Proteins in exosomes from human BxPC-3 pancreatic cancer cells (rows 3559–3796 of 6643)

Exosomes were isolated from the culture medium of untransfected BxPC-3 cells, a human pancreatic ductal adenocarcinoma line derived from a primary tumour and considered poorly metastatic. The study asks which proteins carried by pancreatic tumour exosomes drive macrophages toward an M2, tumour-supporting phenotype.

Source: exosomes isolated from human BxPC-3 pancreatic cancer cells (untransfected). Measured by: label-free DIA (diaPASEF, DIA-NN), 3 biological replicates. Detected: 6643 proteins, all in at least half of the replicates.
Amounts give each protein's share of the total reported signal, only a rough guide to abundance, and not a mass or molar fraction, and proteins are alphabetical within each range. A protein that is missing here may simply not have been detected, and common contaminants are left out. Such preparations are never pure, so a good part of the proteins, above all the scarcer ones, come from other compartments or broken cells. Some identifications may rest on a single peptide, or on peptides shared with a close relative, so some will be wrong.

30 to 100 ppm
- AARS2 Alanine--tRNA ligase, mitochondrial | annotated in: mitochondrion
- AATF Protein AATF | annotated in: nucleus and nucleolus
- ABHD17B Alpha/beta hydrolase domain-containing protein 17B | annotated in: cell membrane and recycling endosome membrane
- ACY1 Aminoacylase-1 | annotated in: cytoplasm
- AGFG1 Arf-GAP domain and FG repeat-containing protein 1 | annotated in: nucleus and cytoplasmic vesicle
- AGO2 Protein argonaute-2 | annotated in: cytoplasm and p-body
- AGPAT3 1-acyl-sn-glycerol-3-phosphate acyltransferase gamma | annotated in: endoplasmic reticulum and nucleus
- ALDH1L2 Mitochondrial 10-formyltetrahydrofolate dehydrogenase | annotated in: mitochondrion
- ANAPC4 Anaphase-promoting complex subunit 4 | annotated in: nucleus
- ANKRD13A Ankyrin repeat domain-containing protein 13A | annotated in: cell membrane and late endosome
- ANKRD17 Ankyrin repeat domain-containing protein 17 | annotated in: cytoplasm and nucleus
- ARG1 Arginase-1 | annotated in: cytoplasm and cytoplasmic granule
- ARHGAP12 Rho GTPase-activating protein 12
- ARHGAP26 Rho GTPase-activating protein 26 | annotated in: endosome membrane and cytoplasm
- ARHGAP36 Rho GTPase-activating protein 36
- ARID1A AT-rich interactive domain-containing protein 1A | annotated in: nucleus
- ARL6IP5 PRA1 family protein 3 | annotated in: endoplasmic reticulum and cell membrane
- ASPSCR1 Tether containing UBX domain for GLUT4 | annotated in: endomembrane system and endoplasmic reticulum
- ATG12 Ubiquitin-like protein ATG12 | annotated in: cytoplasm and preautophagosomal structure membrane
- ATG5 Autophagy protein 5 | annotated in: cytoplasm and preautophagosomal structure membrane
- ATL2 Atlastin-2 | annotated in: endoplasmic reticulum
- ATP7A Copper-transporting ATPase 1 | annotated in: Golgi and cell membrane
- ATP8B1 Phospholipid-transporting ATPase IC | annotated in: cell membrane and apical cell membrane
- BAG3 BAG family molecular chaperone regulator 3 | annotated in: nucleus and cytoplasm
- BCKDHB 2-oxoisovalerate dehydrogenase subunit beta, mitochondrial | annotated in: mitochondrion
- BET1 BET1 homolog | annotated in: endoplasmic reticulum and Golgi
- BLOC1S1 Biogenesis of lysosome-related organelles complex 1 subunit 1 | annotated in: mitochondrion and cytoplasm
- BRAT1 Integrator complex assembly factor BRAT1 | annotated in: nucleus and cytoplasm
- BTN2A1 Butyrophilin subfamily 2 member A1 | annotated in: membrane
- C11orf68 UPF0696 protein C11orf68
- C1QTNF3 Complement C1q tumor necrosis factor-related protein 3 | annotated in: secreted
- CASP4 Caspase-4 | annotated in: cytoplasm and cytosol
- CASP6 Caspase-6 | annotated in: cytoplasm and nucleus
- CASP7 Caspase-7 | annotated in: cytoplasm and cytosol
- CAVIN1 Caveolae-associated protein 1 | annotated in: membrane and caveola
- CDH18 Cadherin-18 | annotated in: cell membrane
- CDK2 Cyclin-dependent kinase 2 | annotated in: cytoplasm and cytoskeleton
- CDK4 Cyclin-dependent kinase 4 | annotated in: cytoplasm and nucleus
- CENPV Centromere protein V | annotated in: chromosome and centromere
- CFAP20 Cilia- and flagella-associated protein 20 | annotated in: nucleus and cytoplasm
- CFL2 Cofilin-2 | annotated in: nucleus and cytoplasm
- CHAF1B Chromatin assembly factor 1 subunit B | annotated in: nucleus and cytoplasm
- CHAMP1 Chromosome alignment-maintaining phosphoprotein 1 | annotated in: nucleus and chromosome
- CIAPIN1 Anamorsin | annotated in: cytoplasm and nucleus
- CLP1 Polyribonucleotide 5'-hydroxyl-kinase Clp1 | annotated in: nucleus
- CLPTM1L Lipid scramblase CLPTM1L | annotated in: endoplasmic reticulum
- CNOT10 CCR4-NOT transcription complex subunit 10 | annotated in: cytoplasm and nucleus
- CNOT3 CCR4-NOT transcription complex subunit 3 | annotated in: cytoplasm and nucleus
- COMMD10 COMM domain-containing protein 10 | annotated in: cytoplasm and nucleus
- CORO2A Coronin-2A
- CPVL Probable serine carboxypeptidase CPVL
- CUL4B Cullin-4B | annotated in: cytoplasm and nucleus
- CWC25 Pre-mRNA-splicing factor CWC25 homolog | annotated in: nucleus
- DAG1 Dystroglycan 1 | annotated in: secreted and extracellular space
- DAP3 Small ribosomal subunit protein mS29 | annotated in: mitochondrion
- DCTN6 Dynactin subunit 6 | annotated in: cytoplasm and cytoskeleton
- DHRS4 Dehydrogenase/reductase SDR family member 4 | annotated in: peroxisome and nucleus
- DHRS7 Dehydrogenase/reductase SDR family member 7 | annotated in: endoplasmic reticulum
- DHX36 ATP-dependent DNA/RNA helicase DHX36 | annotated in: nucleus and cytoplasm
- DLGAP4 Disks large-associated protein 4 | annotated in: membrane
- DNAJA3 DnaJ homolog subfamily A member 3, mitochondrial | annotated in: mitochondrion and cytoplasm
- DNTTIP2 Deoxynucleotidyltransferase terminal-interacting protein 2 | annotated in: nucleus and nucleolus
- DOP1B Protein DOP1B | annotated in: early endosome membrane and Golgi
- DPH5 Diphthine methyl ester synthase
- DPYSL3 Dihydropyrimidinase-related protein 3 | annotated in: cytoplasm and cell projection
- EFL1 Elongation factor-like GTPase 1
- EHMT1 Histone-lysine N-methyltransferase EHMT1 | annotated in: nucleus and chromosome
- ERMAP Erythroid membrane-associated protein | annotated in: cell membrane and cytoplasm
- ERO1A ERO1-like protein alpha | annotated in: endoplasmic reticulum and Golgi
- ESF1 ESF1 homolog | annotated in: nucleus and nucleolus
- FAR2 Fatty acyl-CoA reductase 2 | annotated in: peroxisome
- FERMT2 Fermitin family homolog 2 | annotated in: cytoplasm and cell cortex
- FTSJ3 pre-rRNA 2'-O-ribose RNA methyltransferase FTSJ3 | annotated in: nucleus and nucleolus
- GDAP2 Ganglioside-induced differentiation-associated protein 2
- GHITM Growth hormone-inducible transmembrane protein | annotated in: mitochondrion
- GINS2 DNA replication complex GINS protein PSF2 | annotated in: nucleus and chromosome
- GLUL Glutamine synthetase | annotated in: cytoplasm and cytosol
- GPN1 GPN-loop GTPase 1 | annotated in: cytoplasm and nucleus
- GPRC5C G-protein coupled receptor family C group 5 member C | annotated in: cell membrane and cytoplasmic vesicle membrane
- GRAMD4 GRAM domain-containing protein 4 | annotated in: mitochondrion and endoplasmic reticulum
- GTF2B Transcription initiation factor IIB | annotated in: nucleus and chromosome
- GTF3C3 General transcription factor 3C polypeptide 3 | annotated in: nucleus
- GTF3C4 General transcription factor 3C polypeptide 4 | annotated in: nucleus
- GUK1 Guanylate kinase | annotated in: photoreceptor inner segment and cytoplasm
- HACL1 2-hydroxyacyl-CoA lyase 1 | annotated in: peroxisome
- HAUS6 HAUS augmin-like complex subunit 6 | annotated in: cytoplasm and cytoskeleton
- HEATR1 HEAT repeat-containing protein 1 | annotated in: nucleus and nucleolus
- HGD Homogentisate 1,2-dioxygenase
- HIP1 Huntingtin-interacting protein 1 | annotated in: cytoplasm and nucleus
- HLA-DRA HLA class II histocompatibility antigen, DR alpha chain | annotated in: cell membrane and endoplasmic reticulum
- HMGCL Hydroxymethylglutaryl-CoA lyase, mitochondrial | annotated in: mitochondrion and peroxisome
- HMOX2 Heme oxygenase 2 | annotated in: microsome membrane and endoplasmic reticulum
- HTRA1 Serine protease HTRA1 | annotated in: cell membrane and secreted
- IGFBP2 Insulin-like growth factor-binding protein 2 | annotated in: secreted
- IMP4 U3 small nucleolar ribonucleoprotein protein IMP4 | annotated in: nucleus and nucleolus
- INF2 Inverted formin-2 | annotated in: cytoplasm and perinuclear region
- INPP1 Inositol polyphosphate 1-phosphatase
- INTS10 Integrator complex subunit 10 | annotated in: nucleus
- INTS6 Integrator complex subunit 6 | annotated in: nucleus and chromosome
- IPO8 Importin-8 | annotated in: cytoplasm and nucleus
- ISYNA1 Inositol-3-phosphate synthase 1 | annotated in: cytoplasm
- ITFG1 T-cell immunomodulatory protein | annotated in: secreted and membrane
- ITPR2 Inositol 1,4,5-trisphosphate-gated calcium channel ITPR2 | annotated in: endoplasmic reticulum and cytoplasmic vesicle
- ITSN2 Intersectin-2 | annotated in: cytoplasm
- JAGN1 Protein jagunal homolog 1 | annotated in: endoplasmic reticulum
- JUP Junction plakoglobin | annotated in: cell junction and adherens junction
- KDM4A Lysine-specific demethylase 4A | annotated in: nucleus
- KIAA0930 Uncharacterized protein KIAA0930
- KIF1B Kinesin-like protein KIF1B | annotated in: cytoplasm and cytoskeleton
- KLC4 Kinesin light chain 4 | annotated in: cytoplasm and cytoskeleton
- LACTB Serine beta-lactamase-like protein LACTB, mitochondrial | annotated in: mitochondrion
- LAMTOR5 Ragulator complex protein LAMTOR5 | annotated in: lysosome and cytoplasm
- LATS1 Serine/threonine-protein kinase LATS1 | annotated in: cytoplasm and cytoskeleton
- LIG3 DNA ligase 3 | annotated in: mitochondrion and nucleus
- LSM8 U6 snRNA-associated Sm-like protein LSm8 | annotated in: nucleus
- LTV1 Protein LTV1 homolog | annotated in: cytoplasm
- MBNL2 Muscleblind-like protein 2 | annotated in: nucleus and cytoplasm
- MBOAT7 Membrane-bound acylglycerophosphatidylinositol O-acyltransferase MBOAT7 | annotated in: endoplasmic reticulum
- MDN1 Midasin | annotated in: nucleus and nucleolus
- MED1 Mediator of RNA polymerase II transcription subunit 1 | annotated in: nucleus
- MED31 Mediator of RNA polymerase II transcription subunit 31 | annotated in: nucleus
- MINDY3 Ubiquitin carboxyl-terminal hydrolase MINDY-3 | annotated in: nucleus
- MLF2 Myeloid leukemia factor 2 | annotated in: cytoplasm and nucleus
- MMAB Corrinoid adenosyltransferase MMAB | annotated in: mitochondrion
- MMP2 72 kDa type IV collagenase | annotated in: secreted and extracellular space
- MOSPD2 Motile sperm domain-containing protein 2 | annotated in: endoplasmic reticulum
- MRPL15 Large ribosomal subunit protein uL15m | annotated in: mitochondrion
- MRPL21 Large ribosomal subunit protein bL21m | annotated in: mitochondrion
- MRPL9 Large ribosomal subunit protein bL9m | annotated in: mitochondrion
- MTHFR Methylenetetrahydrofolate reductase (NADPH)
- NCAPD3 Condensin-2 complex subunit D3 | annotated in: nucleus
- NCAPH Condensin complex subunit 2 | annotated in: nucleus and cytoplasm
- NCDN Neurochondrin | annotated in: cytoplasm and cytosol
- NCS1 Neuronal calcium sensor 1 | annotated in: Golgi and postsynaptic density
- NDUFA2 NADH dehydrogenase [ubiquinone] 1 alpha subcomplex subunit 2 | annotated in: mitochondrion
- NFXL1 NF-X1-type zinc finger protein NFXL1 | annotated in: membrane
- NINL Ninein-like protein | annotated in: cytoplasm and cytoskeleton
- NMI N-myc-interactor | annotated in: cytoplasm and nucleus
- NOC3L Nucleolar complex protein 3 homolog | annotated in: nucleus and nucleolus
- NOP10 H/ACA ribonucleoprotein complex subunit 3 | annotated in: nucleus and nucleolus
- NOP16 Nucleolar protein 16 | annotated in: nucleus and nucleolus
- NRBP1 Nuclear receptor-binding protein | annotated in: cytoplasm and cell cortex
- NUDT16 U8 snoRNA-decapping enzyme | annotated in: nucleus and nucleoplasm
- NUP214 Nuclear pore complex protein Nup214 | annotated in: nucleus and nuclear pore complex
- OBSCN Obscurin | annotated in: cytoplasm and myofibril
- OSBPL9 Oxysterol-binding protein-related protein 9 | annotated in: late endosome membrane and Golgi
- PAPSS2 Bifunctional 3'-phosphoadenosine 5'-phosphosulfate synthase 2
- PARN Poly(A)-specific ribonuclease PARN | annotated in: nucleus and cytoplasm
- PARP14 Protein mono-ADP-ribosyltransferase PARP14 | annotated in: nucleus and cytoplasm
- PATL1 Protein PAT1 homolog 1 | annotated in: cytoplasm and p-body
- PDLIM4 PDZ and LIM domain protein 4 | annotated in: cytoplasm and cytoskeleton
- PDPR Pyruvate dehydrogenase phosphatase regulatory subunit, mitochondrial | annotated in: mitochondrion
- PELP1 Proline-, glutamic acid- and leucine-rich protein 1 | annotated in: nucleus and nucleolus
- PFKM ATP-dependent 6-phosphofructokinase, muscle type | annotated in: cytoplasm
- PIGS GPI-anchor transamidase component PIGS | annotated in: endoplasmic reticulum
- PKLR Pyruvate kinase PKLR
- PLK1 Serine/threonine-protein kinase PLK1 | annotated in: nucleus and chromosome
- POLD2 DNA polymerase delta subunit 2 | annotated in: nucleus
- POLR3F DNA-directed RNA polymerase III subunit RPC6 | annotated in: nucleus
- PRKCI Protein kinase C iota type | annotated in: cytoplasm and membrane
- PRORSD1P Putative prolyl-tRNA synthetase associated domain-containing protein 1
- PRRC2C Protein PRRC2C | annotated in: cytoplasm and stress granule
- PTGR1 Prostaglandin reductase 1 | annotated in: cytoplasm
- PUS10 tRNA pseudouridine synthase Pus10 | annotated in: nucleus and cytoplasm
- QSOX2 Sulfhydryl oxidase 2 | annotated in: membrane and secreted
- RAB24 Ras-related protein Rab-24 | annotated in: cytoplasm and cytosol
- RANBP6 Ran-binding protein 6 | annotated in: cytoplasm and nucleus
- RBM12B RNA-binding protein 12B
- RBM22 Pre-mRNA-splicing factor RBM22 | annotated in: nucleus and cytoplasm
- RELCH RAB11-binding protein RELCH | annotated in: recycling endosome and Golgi
- RETN Resistin | annotated in: secreted
- RIGI Antiviral innate immune response receptor RIG-I | annotated in: cytoplasm and cell projection
- RNF123 E3 ubiquitin-protein ligase RNF123 | annotated in: cytoplasm
- RPAP3 RNA polymerase II-associated protein 3
- RPE Ribulose-phosphate 3-epimerase
- RPP30 Ribonuclease P protein subunit p30 | annotated in: nucleus and nucleolus
- RWDD1 RWD domain-containing protein 1
- SASH3 SAM and SH3 domain-containing protein 3
- SEH1L Nucleoporin SEH1 | annotated in: chromosome and centromere
- SIRT6 NAD-dependent protein deacylase sirtuin-6 | annotated in: nucleus and chromosome
- SLC16A7 Monocarboxylate transporter 2 | annotated in: cell membrane and basolateral cell membrane
- SLC25A13 Electrogenic aspartate/glutamate antiporter SLC25A13, mitochondrial | annotated in: mitochondrion
- SLC25A20 Mitochondrial carnitine/acylcarnitine carrier protein | annotated in: mitochondrion
- SLC25A33 Solute carrier family 25 member 33 | annotated in: mitochondrion
- SLC44A2 Choline transporter-like protein 2 | annotated in: cell membrane and mitochondrion
- SMCO3 Single-pass membrane and coiled-coil domain-containing protein 3 | annotated in: membrane
- SPR Sepiapterin reductase | annotated in: cytoplasm
- SPRED2 Sprouty-related, EVH1 domain-containing protein 2 | annotated in: cell membrane and cytoplasmic vesicle
- STK39 STE20/SPS1-related proline-alanine-rich protein kinase | annotated in: cytoplasm and nucleus
- STX11 Syntaxin-11 | annotated in: membrane and Golgi
- STXBP5 Syntaxin-binding protein 5 | annotated in: cytoplasm and cell membrane
- TANGO2 Transport and Golgi organization protein 2 homolog | annotated in: cytoplasm and mitochondrion
- TAOK2 Serine/threonine-protein kinase TAO2 | annotated in: cytoplasmic vesicle membrane and cytoplasm
- THEMIS2 Protein THEMIS2 | annotated in: nucleus and cytoplasm
- TIMM44 Mitochondrial import inner membrane translocase subunit TIM44 | annotated in: mitochondrion
- TLE3 Transducin-like enhancer protein 3 | annotated in: nucleus
- TM9SF1 Transmembrane 9 superfamily member 1 | annotated in: lysosome and cytoplasmic vesicle
- TMA7B Translation machinery-associated protein 7B
- TMED8 Protein TMED8
- TMEM33 Transmembrane protein 33 | annotated in: endoplasmic reticulum and melanosome
- TMEM63A Mechanosensitive cation channel TMEM63A | annotated in: lysosome and early endosome membrane
- TOP3B DNA topoisomerase 3-beta-1
- TRABD TraB domain-containing protein
- TRIM14 Tripartite motif-containing protein 14 | annotated in: mitochondrion and cytoplasmic vesicle
- TRIM56 E3 ubiquitin-protein ligase TRIM56 | annotated in: cytoplasm
- TRMT112 Multifunctional methyltransferase subunit TRM112-like protein | annotated in: nucleus and nucleoplasm
- TRRAP Transformation/transcription domain-associated protein | annotated in: nucleus
- TRUB1 Pseudouridylate synthase TRUB1 | annotated in: nucleus and cytoplasm
- TTK Dual specificity protein kinase TTK
- TVP23B Golgi apparatus membrane protein TVP23 homolog B | annotated in: membrane
- UBAC1 Ubiquitin-associated domain-containing protein 1 | annotated in: cytoplasm
- ULK3 Serine/threonine-protein kinase ULK3 | annotated in: cytoplasm
- UNC93B1 Protein unc-93 homolog B1 | annotated in: endoplasmic reticulum and endosome
- UTP3 Something about silencing protein 10 | annotated in: nucleus and nucleolus
- VPS26C Vacuolar protein sorting-associated protein 26C | annotated in: endosome
- VTI1A Vesicle transport through interaction with t-SNAREs homolog 1A | annotated in: cytoplasmic vesicle and Golgi
- WDR45B WD repeat domain phosphoinositide-interacting protein 3 | annotated in: preautophagosomal structure and lysosome
- ZDHHC13 Palmitoyltransferase ZDHHC13 | annotated in: Golgi and cytoplasmic vesicle membrane
- ZNF512 Zinc finger protein 512 | annotated in: nucleus
- ZNF598 E3 ubiquitin-protein ligase ZNF598 | annotated in: cytoplasm and cytosol
- ZNRF2 E3 ubiquitin-protein ligase ZNRF2 | annotated in: endosome membrane and lysosome

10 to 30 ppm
- CLPB Mitochondrial disaggregase | annotated in: mitochondrion
- COIL Coilin | annotated in: nucleus and cajal body
- DAP Death-associated protein 1
- DUSP12 Dual specificity protein phosphatase 12 | annotated in: nucleus and cytoplasm
- ENAH Protein enabled homolog | annotated in: cytoplasm and cytoskeleton
- GSTZ1 Maleylacetoacetate isomerase | annotated in: cytoplasm
- IFIT1 Antiviral innate immune response effector IFIT1 | annotated in: cytoplasm
- KIF20A Kinesin-like protein KIF20A | annotated in: Golgi and cytoplasm
- MTHFD1L Monofunctional C1-tetrahydrofolate synthase, mitochondrial | annotated in: mitochondrion
- NFIC Nuclear factor 1 C-type | annotated in: nucleus
- P4HA2 Prolyl 4-hydroxylase subunit alpha-2 | annotated in: endoplasmic reticulum
- PLEKHG2 Pleckstrin homology domain-containing family G member 2
- SNX12 Sorting nexin-12 | annotated in: membrane
- STAT2 Signal transducer and activator of transcription 2 | annotated in: cytoplasm and nucleus
- STEAP2 Metalloreductase STEAP2 | annotated in: endosome membrane and cell membrane
- STK38L Serine/threonine-protein kinase 38-like | annotated in: cytoplasm and cytoskeleton
- TOR1B Torsin-1B | annotated in: endoplasmic reticulum and nucleus